## Homo sapiens COP1 (E3 ubiquitin-protein ligase COP1) [Q8NHY2]

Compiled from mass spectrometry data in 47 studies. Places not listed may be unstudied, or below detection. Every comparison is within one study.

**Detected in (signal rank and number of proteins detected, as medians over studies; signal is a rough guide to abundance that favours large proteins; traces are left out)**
  NT2-D1 cells — no. 2500 of 5000 (1 study)
  NB1 cells — no. 3500 of 6700 (1 study)
  embryoid bodies — no. 4700 of 9500 (1 study)
  induced pluripotent stem cells — no. 4800 of 9600 (1 study)
  LM2 cells — no. 4300 of 7100 (1 study)
  germinal vesicle oocytes — no. 4000 of 6000 (1 study)
  HT-29 cells — no. 4400 of 6800 (1 study)
  iPSC-derived cardiac cells — no. 4500 of 6800 (1 study)
  D283 Med cells — no. 5400 of 9600 (1 study)
  K562 cells — no. 5100 of 8100 (1 study)
  SH-SY5Y cells — no. 5200 of 8600 (2 studies)
  embryonic stem cells — no. 5400 of 9000 (1 study)
  NALM-6 cells — no. 5200 of 8100 (1 study)
  SUM159PT cells — no. 4900 of 7200 (1 study)
  Flp-In 293 cells — no. 5100 of 7700 (1 study)
  iPSC-derived neuronal cells — no. 5100 of 7600 (1 study)
  Mast97 cells — no. 5500 of 8700 (1 study)
  A549 cells (Homo sapiens with Influenza A virus) — no. 5600 of 8800 (2 studies, 5300 to 6000)
  MDA-MB-468 cells — no. 6300 of 11000 (1 study)
  BT-20 cells — no. 5500 of 8100 (1 study)
  MAST109 cells — no. 5800 of 8700 (1 study)
  HEK293 cells — no. 6200 of 9800 (2 studies, 5200 to 7200)
  1321N1 cells — no. 6500 of 11000 (1 study)
  MM.1S cells — no. 5700 of 8300 (1 study)
  NCI-H929 cells — no. 5900 of 8500 (1 study)
  foreskin fibroblasts — no. 6100 of 9000 (1 study)
  iPSC-derived cardiomyocytes — no. 6800 of 11000 (1 study)
  Merkel cell carcinoma xenograft tumor (Homo sapiens with Mus musculus) — no. 7200 of 11000 (1 study)

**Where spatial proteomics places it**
  nucleus/chromatin — U2OS cells

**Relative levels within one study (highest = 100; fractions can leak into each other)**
  HCC1187 cells 100, HCC70 cells 72, HCC1954 cells 69, SK-BR-3 cells 62, down to BT-549 cells 50

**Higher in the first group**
  ATP5F1B knockout vs wild type, in human HEK293 cells: 1.6× (n=3)
  MLN4924 (2 µM, 24 h) vs DMSO, in human HEK293T cells: 1.9× (n=3)
  cPDS vs untreated, in human HEK293T cells: 3.9× (n=5)
  MG132 (from 2 h after infection) vs no MG132, in vaccinia virus infection at 12 h, in human HFFF-TERT fibroblasts: 1.8× (n=3)
  temozolomide for 6 days vs untreated, in human U251 glioblastoma cells under continuous temozolomide treatment: 3.3× (n=5)
  temozolomide for 10 days vs untreated, in human U251 glioblastoma cells under continuous temozolomide treatment: 2.4× (n=5)

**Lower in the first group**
  influenza A virus infection (18 h) vs mock, in human A549 cells: 1.6× (n=3)
  Torin2 (24 h) vs DMSO, in human HMC3 microglial cells: 3.9× (n=3)
  induced hepatocytes vs iPSCs, both control, in induced hepatocytes differentiated from human iPSCs in culture vs human induced pluripotent stem cells: 1.7× (n=5)
  day 1 vs day 0 of neuronal differentiation, in H9 human embryonic stem cells differentiating into induced neurons by NGN2 induction: 1.4× (n=2)
  day 2 vs day 0 of neuronal differentiation, in H9 human embryonic stem cells differentiating into induced neurons by NGN2 induction: 1.5× (n=2)
  day 6 vs day 0 of neuronal differentiation, in H9 human embryonic stem cells differentiating into induced neurons by NGN2 induction: 1.3× (n=2)
  day 8 vs day 0 of neuronal differentiation, in H9 human embryonic stem cells differentiating into induced neurons by NGN2 induction: 1.5× (n=2); this study has 2 more such comparisons
  day 60 vs day 5 of maturation, cTnC D65A mutant, in human iPSC-derived cardiomyocytes: quantified only in D65A day 5 (n=3)
  day 7 of neuronal differentiation vs undifferentiated iPSCs, in human KOLF2.1J iPSCs differentiated into neurons in culture: 2.3× (n=5)
  IFN-γ (48 h) vs no IFN-γ, both with PTP4A1 siRNA, in human NCI-H1944 lung adenocarcinoma cells: 1.3× (n=3)
  PRLX-93936 (500 nM, 10 h) vs DMSO, in human PANC-1 pancreatic cancer cells: 1.8× (n=3)
  5 uM brequinar (7 days) vs DMSO, in human PaTu-8902 pancreatic cancer cells: 1.4× (n=3)
  5 uM brequinar (24 h) vs DMSO, in human PaTu-8988T pancreatic cancer cells: 1.4× (n=3)
  12 h after enzymatic dissociation vs undissociated monolayer, in human induced pluripotent stem cell-derived retinal pigment epithelium monolayers: 1.5× (n=3)
  48 h after enzymatic dissociation vs undissociated monolayer, in human induced pluripotent stem cell-derived retinal pigment epithelium monolayers: 1.5× (n=3)
  CTCF degradation by IAA (24 h) vs untreated, in human SEM B-cell acute lymphoblastic leukemia cells carrying an auxin-inducible degron on CTCF: 1.4× (n=3)
  FT671 vs DMSO, undifferentiated, in human SH-SY5Y neuroblastoma cells: 3.6× (n=3)
  MVA infection (12 h) vs mock-infected (12 h), in PMA-differentiated human THP-1 macrophages: 1.4× (n=2)
  MVA infection with cytosine arabinoside (12 h) vs mock-infected (12 h), in PMA-differentiated human THP-1 macrophages: 1.4× (n=2)
  H2O2 (20 min) vs untreated, in chromatin fraction of human U2OS cells: 1.8× (n=4)
  H2O2 (60 min) vs untreated, in chromatin fraction of human U2OS cells: 4× (n=4)

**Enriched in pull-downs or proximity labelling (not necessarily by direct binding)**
  FLAG-MAPK1 pull-down vs empty vector pull-down, in anti-FLAG pull-downs from human HCT116 colon cancer cells: 5.3× (n=6)
  GFP-TRIB3 pull-down vs GFP alone, in anti-GFP pull-downs from human HEK293T cells transiently expressing GFP-fusion proteins: quantified only in TRIB3 WT (n=3)
  GFP-TRIB3 N-terminal deletion pull-down vs GFP alone, in anti-GFP pull-downs from human HEK293T cells transiently expressing GFP-fusion proteins: quantified only in TRIB3 dN (n=3)
  GFP-TRIB2 pull-down vs GFP alone, in anti-GFP pull-downs from human HEK293T cells transiently expressing GFP-fusion proteins: 420× (n=3)
  VPS72 antibody IP vs GFP antibody IP, in native mononucleosome chromatin immunoprecipitates from human HEK293T cells: 63× (n=2)
  FLAG-MAPK1 pull-down vs empty vector pull-down, in anti-FLAG pull-downs from human HKE3 colon cancer cells: 2.1× (n=6)
  MYB ChIP vs IgG ChIP, both dTAG-treated, in ChIP pull-downs of crosslinked chromatin from human Jurkat cells: quantified only in dTAG MYB (n=4)
  JUN IP in DMSO-treated cells vs JUN IP in JUN-knockout cells, in anti-JUN immunoprecipitates from nuclear extracts of human SAOS-2 cells: 83× (n=4)